GLIPR2 GLI pathogenesis-related 2, Bos taurus [Q0VCH9]

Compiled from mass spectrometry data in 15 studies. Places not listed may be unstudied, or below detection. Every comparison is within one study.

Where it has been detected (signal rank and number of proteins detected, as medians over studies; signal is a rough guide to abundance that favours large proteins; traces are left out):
  milk somatic cells; #220 of 1500 (1 study)
  myoblasts; #600 of 4800 (1 study)
  testis; #1300 of 4400 (1 study)
  blastocyst; #1000 of 2200 (2 studies, 930 to 1100)
  submandibular gland; #1300 of 3100 (1 study)
  MDBK cells; #1700 of 3100 (1 study)
  MDBK cells (Bos taurus with Caprine alphaherpesvirus 1); #1700 of 3100 (1 study)
  rumen epithelium; #1700 of 3000 (1 study)
  granulosa cells; #2100 of 4100 (1 study)
  anterior pituitary; #2500 of 3800 (1 study)
  arcuate nucleus; #2800 of 4300 (1 study)

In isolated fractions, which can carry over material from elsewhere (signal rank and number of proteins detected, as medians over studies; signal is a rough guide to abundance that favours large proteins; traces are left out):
  seminal plasma, extracellular vesicles; #170 of 1800 (1 study)
  blood serum, filter-retained particles; #180 of 1100 (1 study)
  uterine fluid, extracellular vesicles; #400 of 2100 (1 study)
  heart, mitochondria; #910 of 3500 (1 study)

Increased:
  primary bovine myoblast lines derived from skeletal muscle and expanded in culture; conventional differentiation medium vs undifferentiated myoblasts in myoblast medium: 1.8× (n=2)